# Mus musculus Znf536 (Zinc finger protein 536)

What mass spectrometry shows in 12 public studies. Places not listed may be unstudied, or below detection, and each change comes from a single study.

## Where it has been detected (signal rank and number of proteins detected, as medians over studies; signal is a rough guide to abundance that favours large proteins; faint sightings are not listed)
cortical GFP-negative cells; no. 2300 of 4700 (1 study)
cortical neurons; no. 3500 of 8600 (1 study)
retina; no. 3500 of 7300 (1 study)
striatum; no. 3700 of 7800 (1 study)
embryonic cerebral cortex; no. 3300 of 5300 (1 study)
B cells; no. 3600 of 6000 (1 study)
embryo head; no. 4900 of 7400 (1 study)
primary neurons; no. 6200 of 9200 (1 study)

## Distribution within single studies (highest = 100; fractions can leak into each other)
fractions of neural stem cells: nucleus 100, whole 31, cytosol 10

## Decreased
NMDA-induced chemical LTD vs untreated — primary cortical neurons cultured from E16.5 C57BL/6 mouse embryos — 1.4× (n=4)
Clpp knockout vs control, both with non-targeting siRNA — immortalized mouse embryonic fibroblasts — quantified only in control (n=3)
early diplotene vs late pachytene spermatocytes — sorted male germ cells from mouse testis — 2.3× (n=3)

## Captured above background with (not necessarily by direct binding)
MECP2 BioID pull-down vs luciferase BioID control — BioID streptavidin pull-downs from cultured mouse cortical neurons — 2.7× (n=3)

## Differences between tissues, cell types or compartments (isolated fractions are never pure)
nucleus vs whole cell input — mouse neural stem cells — 3.2× higher (n=4)
nucleus vs cytosol — mouse neural stem cells — 10× higher (n=4)